Plasmodium falciparum PF3D7_1415200 DNA-directed RNA polymerases I and III subunit RPAC2, putative

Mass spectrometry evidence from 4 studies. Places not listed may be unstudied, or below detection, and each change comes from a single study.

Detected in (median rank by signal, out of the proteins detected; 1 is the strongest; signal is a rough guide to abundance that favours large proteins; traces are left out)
* asexual blood stage (Plasmodium falciparum with Homo sapiens) | rank 1800 of 5900 (1 study)
* cultured cells (Plasmodium falciparum with Homo sapiens) | rank 1700 of 2500 (1 study)
* gametocytes | rank 2900 of 4300 (1 study)

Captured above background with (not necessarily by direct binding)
* PfSAMS-GFP-BirA pull-down vs wild-type NF54 control pull-down [streptavidin pull-downs from schizont-stage Plasmodium falciparum NF54 parasites cultured in human erythrocytes]: quantified only in PfSAMS BioID (n=3)